Ras-related GTP-binding protein D (Rragd) in Mus musculus

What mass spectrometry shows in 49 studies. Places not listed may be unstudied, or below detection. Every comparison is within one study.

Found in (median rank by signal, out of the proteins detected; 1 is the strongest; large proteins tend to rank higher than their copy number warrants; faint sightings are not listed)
  thymus; rank 1900 of 8000 (1 study)
  testis; rank 2100 of 8900 (2 studies, 2000 to 2100)
  skeletal muscle; rank 2100 of 6600 (2 studies, 1700 to 2500)
  oocytes; rank 1000 of 1500 (1 study)
  kidney tubules; rank 2100 of 6100 (2 studies, 2000 to 2200)
  quadriceps muscle; rank 1800 of 4200 (2 studies, 1700 to 1900)
  gastrocnemius muscle; rank 1700 of 3800 (4 studies, 820 to 2300)
  nucleus accumbens; rank 2100 of 5400 (1 study)
  tibialis anterior muscle; rank 1700 of 3000 (1 study)
  ear dermis; rank 1400 of 2000 (1 study)
  primary neurons; rank 3000 of 9200 (1 study)
  muscle; rank 1900 of 3500 (1 study)
  striatum; rank 2900 of 7800 (3 studies, 1700 to 3300)
  cerebral cortex; rank 2900 of 7100 (2 studies, 2500 to 3300)
  hippocampus; rank 3100 of 6900 (6 studies, 1000 to 4500)
  cardiomyocytes; rank 2800 of 5500 (1 study)
  Th17 cells; rank 2100 of 3100 (1 study)
  small cell lung cancer cells; rank 3000 of 5700 (1 study)
  kidney; rank 3300 of 6000 (3 studies, 2700 to 4900)
  cardiac outflow tract; rank 3300 of 6200 (1 study)
  brown adipose tissue; rank 3000 of 4700 (1 study)
  hypothalamus; rank 3600 of 6600 (2 studies, 3300 to 3900)
  heart; rank 3500 of 6000 (1 study)
  soleus muscle; rank 3300 of 5000 (2 studies, 3200 to 3400)
  brain; rank 4200 of 7900 (6 studies, 2200 to 6100)
  spinal cord stem cell cultures; rank 5100 of 7700 (1 study)
  thalamus; rank 5600 of 8800 (1 study)

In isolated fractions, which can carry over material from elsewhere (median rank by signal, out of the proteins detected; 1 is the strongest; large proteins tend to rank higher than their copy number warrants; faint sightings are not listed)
  striatum, synaptosomes; rank 2000 of 7800 (1 study)

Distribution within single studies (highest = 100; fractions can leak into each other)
  blastocyst 100, 4-cell embryo 21, MII oocytes 14, late 1-cell embryo 9, down to morula 7

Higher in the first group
  48 h of epiblast-like cell induction vs untreated, in mouse embryonic stem cells (E14TG2a) differentiated towards epiblast-like cells: 2.5-fold (n=4)
  72 h of epiblast-like cell induction vs untreated, in mouse embryonic stem cells (E14TG2a) differentiated towards epiblast-like cells: 3.4-fold (n=4)
  48 h vs 0 h, in mouse embryonic stem cell-derived gastruloids: quantified only in 48 h (n=3)
  72 h vs 0 h, in mouse embryonic stem cell-derived gastruloids: quantified only in 72 h (n=3)
  4 weeks vs 1 week of age, in kidney of C57BL/6J mice: 1.5-fold (n=10)
  hepatocyte-specific Atg7 knockout vs control, in cytoplasmic fraction of livers from 3-month-old C57BL/6 mice: 5-fold

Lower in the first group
  p62 T352A knock-in vs p62 wild type, both with hepatocyte Atg7 knockout, in cytoplasmic fraction of livers from 3-month-old C57BL/6 mice: 4.9-fold